## Phosphohistidine-analog photoaffinity probe pull-down versus methyl control probe in Escherichia coli K-12 lysate

Histidine phosphorylation is a labile and poorly studied protein modification, common in bacteria, where the phosphocarrier protein PtsH (HPr) of the sugar phosphotransferase system transfers phosphoryl groups between histidines. To find proteins that recognize or accept phosphohistidine, Escherichia coli lysate was labelled with a photo-crosslinking, biotin-tagged probe carrying a hydrolysis-stable phosphohistidine mimic. An otherwise identical probe with a methyl group in place of the phosphate served as the control. Crosslinked proteins were captured on streptavidin beads and identified by label-free mass spectrometry.

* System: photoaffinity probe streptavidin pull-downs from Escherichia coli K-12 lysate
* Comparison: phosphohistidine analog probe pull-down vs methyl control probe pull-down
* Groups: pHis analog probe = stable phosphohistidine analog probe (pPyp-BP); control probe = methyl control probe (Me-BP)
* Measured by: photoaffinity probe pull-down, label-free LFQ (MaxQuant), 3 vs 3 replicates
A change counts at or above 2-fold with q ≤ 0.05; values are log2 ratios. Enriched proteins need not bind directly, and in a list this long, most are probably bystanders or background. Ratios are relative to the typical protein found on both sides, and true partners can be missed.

Of 744 proteins tested, 202 were enriched.

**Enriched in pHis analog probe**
metL (Bifunctional aspartokinase/homoserine dehydrogenase 2): +7.5, 3/3 agree; proC (Pyrroline-5-carboxylate reductase): +6.9, 3/3 agree; ribF (Bifunctional riboflavin kinase/FMN adenylyltransferase): +6.2, 3/3 agree; cysE (Serine acetyltransferase): +6.1, 3/3 agree; gltA (Citrate synthase): +5.9, 3/3 agree; deoA (Thymidine phosphorylase): +5.7, 3/3 agree; upp (Uracil phosphoribosyltransferase): +5.4, 3/3 agree; prs (Ribose-phosphate pyrophosphokinase): +5.2, 3/3 agree; maeA (NAD-dependent malic enzyme): +5.1, 3/3 agree; tyrB (Aromatic-amino-acid aminotransferase): +5.1, 3/3 agree; ubiB (Probable protein kinase UbiB): +4.9, 3/3 agree; kdsD (Arabinose 5-phosphate isomerase KdsD): +4.8, 3/3 agree; srlD (Sorbitol-6-phosphate 2-dehydrogenase): +4.7, 3/3 agree; glpX (Fructose-1,6-bisphosphatase 1 class 2): +4.7, 3/3 agree; plsB (Glycerol-3-phosphate acyltransferase): +4.5, 3/3 agree; folC (Dihydrofolate synthase/folylpolyglutamate synthase): +4.4, 3/3 agree; ribB (3,4-dihydroxy-2-butanone 4-phosphate synthase): +4.4, 3/3 agree; ffh (Signal recognition particle protein): +4.4, 3/3 agree; pncB (Nicotinate phosphoribosyltransferase): +4.3, 3/3 agree; ydbK (Probable pyruvate-flavodoxin oxidoreductase): +4.2, 3/3 agree; murQ (N-acetylmuramic acid 6-phosphate etherase): +4.2, 3/3 agree; galF (UTP--glucose-1-phosphate uridylyltransferase): +4.1, 3/3 agree; glmM (Phosphoglucosamine mutase): +4.1, 3/3 agree; purH (Bifunctional purine biosynthesis protein PurH): +3.9, 3/3 agree.
avtA (Valine--pyruvate aminotransferase): +3.7, 3/3 agree; fbp (Fructose-1,6-bisphosphatase class 1): +3.7, 3/3 agree; parE (DNA topoisomerase 4 subunit B): +3.6, 3/3 agree; ddlB (D-alanine--D-alanine ligase B): +3.5, 3/3 agree; zntA (Zinc/cadmium/lead-transporting P-type ATPase): +3.5, 3/3 agree; yfcH (Epimerase family protein YfcH): +3.4, 3/3 agree; dsbA (Thiol:disulfide interchange protein DsbA): +3.2, 3/3 agree; acuI (Probable acrylyl-CoA reductase AcuI): +3.2, 3/3 agree; wbbJ (Putative lipopolysaccharide biosynthesis O-acetyl transferase WbbJ): +3.2, 3/3 agree; pta (Phosphate acetyltransferase): +3.2, 3/3 agree; osmC (Peroxiredoxin OsmC): +3.2, 3/3 agree; proB (Glutamate 5-kinase): +3.1, 3/3 agree; ppsA (Phosphoenolpyruvate synthase): +3.1, 3/3 agree; ybaB (Nucleoid-associated protein YbaB): +3.1, 3/3 agree; fabI (Enoyl-[acyl-carrier-protein] reductase [NADH] FabI): +3.1, 3/3 agree; fruK (1-phosphofructokinase): +3.1, 3/3 agree; murC (UDP-N-acetylmuramate--L-alanine ligase): +3.0, 3/3 agree; aceB (Malate synthase A): +3.0, 3/3 agree; metH (Methionine synthase): +2.9, 3/3 agree; aceE (Pyruvate dehydrogenase E1 component): +2.9, 3/3 agree; ppnN (Pyrimidine/purine nucleotide 5'-monophosphate nucleosidase): +2.9, 3/3 agree; aroH (Phospho-2-dehydro-3-deoxyheptonate aldolase, Trp-sensitive): +2.9, 3/3 agree; pfkA (ATP-dependent 6-phosphofructokinase isozyme 1): +2.9, 3/3 agree; cysG (Siroheme synthase): +2.9, 3/3 agree.
aroB (3-dehydroquinate synthase): +2.9, 3/3 agree; deoD (Purine nucleoside phosphorylase DeoD-type): +2.8, 3/3 agree; yceD (Large ribosomal RNA subunit accumulation protein YceD): +2.8, 3/3 agree; wrbA (NAD(P)H dehydrogenase (quinone)): +2.7, 3/3 agree; pdxK (Pyridoxine/pyridoxal/pyridoxamine kinase): +2.6, 3/3 agree; tyrR (HTH-type transcriptional regulatory protein TyrR): +2.6, 3/3 agree; rho (Transcription termination factor Rho): +2.6, 3/3 agree; nagB (Glucosamine-6-phosphate deaminase): +2.6, 3/3 agree; prpC (2-methylcitrate synthase): +2.5, 3/3 agree; minD (Septum site-determining protein MinD): +2.5, 3/3 agree; mglA (Galactose/methyl galactoside import ATP-binding protein MglA): +2.5, 3/3 agree; mprA (Transcriptional repressor MprA): +2.4, 3/3 agree; oppF (Oligopeptide transport ATP-binding protein OppF): +2.4, 3/3 agree; ubiD (3-octaprenyl-4-hydroxybenzoate carboxy-lyase): +2.4, 3/3 agree; mfd (Transcription-repair-coupling factor): +2.3, 3/3 agree; dnaA (Chromosomal replication initiator protein DnaA): +2.3, 3/3 agree; carB (Carbamoyl phosphate synthase large chain): +2.3, 3/3 agree; pflB (Formate acetyltransferase 1): +2.3, 3/3 agree; rlmN (Dual-specificity RNA methyltransferase RlmN): +2.2, 3/3 agree; parC (DNA topoisomerase 4 subunit A): +2.2, 3/3 agree; corC (Magnesium and cobalt efflux protein CorC): +2.2, 3/3 agree; pyrH (Uridylate kinase): +2.2, 3/3 agree; icd (Isocitrate dehydrogenase [NADP]): +2.2, 3/3 agree; prmA (Ribosomal protein L11 methyltransferase): +2.2, 3/3 agree.
recA (Protein RecA): +2.1, 3/3 agree; guaB (Inosine-5'-monophosphate dehydrogenase): +2.1, 3/3 agree; proV (Glycine betaine/proline betaine transport system ATP-binding protein ProV): +2.1, 3/3 agree; nagD (Ribonucleotide monophosphatase NagD): +2.1, 3/3 agree; mreB (Cell shape-determining protein MreB): +2.0, 3/3 agree; clpP (ATP-dependent Clp protease proteolytic subunit): +2.0, 3/3 agree; galU (UTP--glucose-1-phosphate uridylyltransferase): +2.0, 3/3 agree; gcvT (Aminomethyltransferase): +2.0, 3/3 agree; gpsA (Glycerol-3-phosphate dehydrogenase [NAD(P)+]): +1.9, 3/3 agree; queA (S-adenosylmethionine:tRNA ribosyltransferase-isomerase): +1.9, 3/3 agree; pyrG (CTP synthase): +1.9, 3/3 agree; gldA (Glycerol dehydrogenase): +1.9, 3/3 agree; pntA (NAD(P) transhydrogenase subunit alpha): +1.9, 3/3 agree; hemB (Delta-aminolevulinic acid dehydratase): +1.8, 3/3 agree; glnS (Glutamine--tRNA ligase): +1.8, 3/3 agree; gyrB (DNA gyrase subunit B): +1.8, 3/3 agree; tsaC (Threonylcarbamoyl-AMP synthase): +1.8, 3/3 agree; tdcB (L-threonine dehydratase catabolic TdcB): +1.8, 3/3 agree; rpsJ (Small ribosomal subunit protein uS10): +1.8, 3/3 agree; ndk (Nucleoside diphosphate kinase): +1.8, 3/3 agree; hemL (Glutamate-1-semialdehyde 2,1-aminomutase): +1.8, 3/3 agree; rpe (Ribulose-phosphate 3-epimerase): +1.8, 3/3 agree; fabB (3-oxoacyl-[acyl-carrier-protein] synthase 1): +1.7, 3/3 agree; groEL (Chaperonin GroEL): +1.7, 3/3 agree.
nrdA (Ribonucleoside-diphosphate reductase 1 subunit alpha): +1.7, 3/3 agree; lldD (L-lactate dehydrogenase): +1.7, 3/3 agree; gltX (Glutamate--tRNA ligase): +1.7, 3/3 agree; stpA (DNA-binding protein StpA): +1.7, 3/3 agree; skp (Chaperone protein Skp): +1.7, 3/3 agree; adhE (Bifunctional aldehyde-alcohol dehydrogenase AdhE): +1.7, 3/3 agree; glpB (Anaerobic glycerol-3-phosphate dehydrogenase subunit B): +1.7, 3/3 agree; pykA (Pyruvate kinase II): +1.7, 3/3 agree; pssA (CDP-diacylglycerol--serine O-phosphatidyltransferase PssA): +1.6, 3/3 agree; gatZ (D-tagatose-1,6-bisphosphate aldolase subunit GatZ): +1.6, 3/3 agree; nrdD (Anaerobic ribonucleoside-triphosphate reductase): +1.6, 3/3 agree; ftsH (ATP-dependent zinc metalloprotease FtsH): +1.6, 3/3 agree; rapA (RNA polymerase-associated protein RapA): +1.6, 3/3 agree; hsdR (Type I restriction enzyme EcoKI endonuclease subunit): +1.6, 3/3 agree; sdaB (L-serine dehydratase 2): +1.6, 3/3 agree; glpT (Glycerol-3-phosphate transporter): +1.6, 3/3 agree; fabH (Beta-ketoacyl-[acyl-carrier-protein] synthase III): +1.6, 3/3 agree; lpdA (Dihydrolipoyl dehydrogenase): +1.5, 3/3 agree; rbsA (Ribose import ATP-binding protein RbsA): +1.5, 3/3 agree; sucC (Succinate--CoA ligase [ADP-forming] subunit beta): +1.5, 3/3 agree; lon (Lon protease): +1.5, 3/3 agree; accD (Acetyl-coenzyme A carboxylase carboxyl transferase subunit beta): +1.5, 3/3 agree; selD (Selenide, water dikinase): +1.5, 3/3 agree; serS (Serine--tRNA ligase): +1.5, 3/3 agree.
tufB/tufA (Elongation factor Tu 2): +1.5, 3/3 agree; fabG (3-oxoacyl-[acyl-carrier-protein] reductase FabG): +1.5, 3/3 agree; ppc (Phosphoenolpyruvate carboxylase): +1.5, 3/3 agree; tnaA (Tryptophanase): +1.5, 3/3 agree; sthA (Soluble pyridine nucleotide transhydrogenase): +1.5, 3/3 agree; tig (Trigger factor): +1.5, 3/3 agree; garR (2-hydroxy-3-oxopropionate reductase): +1.5, 3/3 agree; ftsZ (Cell division protein FtsZ): +1.5, 3/3 agree; coaBC (Coenzyme A biosynthesis bifunctional protein CoaBC): +1.4, 3/3 agree; trpS (Tryptophan--tRNA ligase): +1.4, 3/3 agree; lptB (Lipopolysaccharide export system ATP-binding protein LptB): +1.4, 3/3 agree; acs (Acetyl-coenzyme A synthetase): +1.4, 3/3 agree; tsf (Elongation factor Ts): +1.4, 3/3 agree; ycaO (Ribosomal protein S12 methylthiotransferase accessory factor YcaO): +1.4, 3/3 agree; fruB (Multiphosphoryl transfer protein): +1.4, 3/3 agree; lepA (Elongation factor 4): +1.4, 3/3 agree; der (GTPase Der): +1.4, 3/3 agree; malT (HTH-type transcriptional regulator MalT): +1.4, 3/3 agree; metG (Methionine--tRNA ligase): +1.4, 3/3 agree; uxuB (D-mannonate oxidoreductase): +1.4, 3/3 agree; mrp (Iron-sulfur cluster carrier protein): +1.4, 3/3 agree; nusA (Transcription termination/antitermination protein NusA): +1.4, 3/3 agree; acnA (Aconitate hydratase A): +1.4, 3/3 agree; frmA (S-(hydroxymethyl)glutathione dehydrogenase): +1.4, 3/3 agree.
udp (Uridine phosphorylase): +1.3, 3/3 agree; glyQ (Glycine--tRNA ligase alpha subunit): +1.3, 3/3 agree; ptsI (Phosphoenolpyruvate-protein phosphotransferase): +1.3, 3/3 agree; ucpA (Oxidoreductase UcpA): +1.3, 3/3 agree; panC (Pantothenate synthetase): +1.3, 3/3 agree; clpB (Chaperone protein ClpB): +1.3, 3/3 agree; glyS (Glycine--tRNA ligase beta subunit): +1.3, 3/3 agree; rpoD (RNA polymerase sigma factor RpoD): +1.3, 3/3 agree; crp (DNA-binding transcriptional dual regulator CRP): +1.3, 3/3 agree; kbl (2-amino-3-ketobutyrate coenzyme A ligase): +1.2, 3/3 agree; hldE (Bifunctional protein HldE): +1.2, 3/3 agree; secA (Protein translocase subunit SecA): +1.2, 3/3 agree; hslU (ATP-dependent protease ATPase subunit HslU): +1.2, 3/3 agree; glk (Glucokinase): +1.2, 3/3 agree; speA (Biosynthetic arginine decarboxylase): +1.2, 3/3 agree; yfgM (Ancillary SecYEG translocon subunit): +1.2, 3/3 agree; polA (DNA polymerase I): +1.2, 3/3 agree; sdaA (L-serine dehydratase 1): +1.2, 3/3 agree; moeA (Molybdopterin molybdenumtransferase): +1.2, 3/3 agree; panZ (PanD regulatory factor): +1.2, 3/3 agree; tpx (Thiol peroxidase): +1.2, 3/3 agree; guaA (GMP synthase [glutamine-hydrolyzing]): +1.1, 3/3 agree; ydgA (Protein YdgA): +1.1, 3/3 agree; hsdM (Type I restriction enzyme EcoKI methylase subunit): +1.1, 3/3 agree.
fabF (3-oxoacyl-[acyl-carrier-protein] synthase 2): +1.1, 3/3 agree; bglA (6-phospho-beta-glucosidase BglA): +1.1, 3/3 agree; fabA (3-hydroxydecanoyl-[acyl-carrier-protein] dehydratase): +1.1, 3/3 agree; trxB (Thioredoxin reductase): +1.1, 3/3 agree; nanK (N-acetylmannosamine kinase): +1.0, 3/3 agree; ychF (Ribosome-binding ATPase YchF): +1.0, 3/3 agree; thrC (Threonine synthase): +1.0, 3/3 agree; gloC (Hydroxyacylglutathione hydrolase GloC): +1.0, 3/3 agree; yhgF (Protein YhgF): +1.0, 3/3 agree.

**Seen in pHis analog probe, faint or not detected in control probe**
fadB (Fatty acid oxidation complex subunit alpha): 3/3 replicates; bioH (Pimeloyl-[acyl-carrier protein] methyl ester esterase): 3/3 replicates; kdgR (HTH-type transcriptional regulator KdgR): 3/3 replicates; pdxA (4-hydroxythreonine-4-phosphate dehydrogenase): 3/3 replicates; fadA (3-ketoacyl-CoA thiolase FadA): 3/3 replicates; purM (Phosphoribosylformylglycinamidine cyclo-ligase): 3/3 replicates; rluD (Ribosomal large subunit pseudouridine synthase D): 3/3 replicates; ybgC (Acyl-CoA thioester hydrolase YbgC): 3/3 replicates; iscR (HTH-type transcriptional regulator IscR): 3/3 replicates; fadD (Long-chain-fatty-acid--CoA ligase): 3/3 replicates; ade (Adenine deaminase): 3/3 replicates; ydcI (Uncharacterized HTH-type transcriptional regulator YdcI): 3/3 replicates; hexR (HTH-type transcriptional regulator HexR): 3/3 replicates; fadI (3-ketoacyl-CoA thiolase FadI): 3/3 replicates; yeeZ (Protein YeeZ): 3/3 replicates; mtlD (Mannitol-1-phosphate 5-dehydrogenase): 3/3 replicates; hypF (Carbamoyltransferase HypF): 3/3 replicates; yciA (Acyl-CoA thioester hydrolase YciA): 3/3 replicates; pgpC (Phosphatidylglycerophosphatase C): 3/3 replicates; pflA (Pyruvate formate-lyase 1-activating enzyme): 3/3 replicates; spy (Periplasmic chaperone Spy): 3/3 replicates; phoU (Phosphate-specific transport system accessory protein PhoU): 3/3 replicates; fadJ (Fatty acid oxidation complex subunit alpha): 3/3 replicates; rlmE (Ribosomal RNA large subunit methyltransferase E): 3/3 replicates; cca (Multifunctional CCA protein): 3/3 replicates.

Many of the most enriched proteins are enzymes that bind phosphorylated substrates, including sugar phosphates (fructose-1,6-bisphosphatases GlpX and Fbp, KdsD, SrlD, MurQ, GlmM) and phosphoribosyl pyrophosphate (Prs, Upp, PncB), which fits a phosphate-bearing probe. Because this is an affinity capture, enrichment reflects probe binding and crosslinking, not how abundant each protein is in the cell, and it does not by itself show that a protein is phosphorylated on histidine.